LOC100806288 (Importin subunit alpha) in Glycine max

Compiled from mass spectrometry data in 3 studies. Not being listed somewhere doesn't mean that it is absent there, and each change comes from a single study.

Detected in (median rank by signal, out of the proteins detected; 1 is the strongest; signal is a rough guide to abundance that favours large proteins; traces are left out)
- root | #310 of 5500 (1 study)
- radicle | #880 of 3100 (1 study)
- alternative protein food | #2500 of 4300 (1 study)